== FTH domain-containing protein (CELE_F52B11.5), Caenorhabditis elegans [Q9XUF0] ==

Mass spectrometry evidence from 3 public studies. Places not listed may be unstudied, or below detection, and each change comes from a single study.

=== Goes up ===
  UV-B (60 mJ/cm2, 6 h) vs mock treatment [whole L1 larvae of Caenorhabditis elegans lin-52(n771) mutants]: 1.5x (n=5)
  day 5 vs day 1 of adulthood, wild type [whole adult C. elegans worms]: 2.3x (n=4)
  day 15 vs day 1 of adulthood, wild type [whole adult C. elegans worms]: 2.3x (n=4)
  cisplatin (300 ug/ml, 6 h) vs untreated [1-day-old adult Caenorhabditis elegans wild-type worms]: 1.9x (n=4)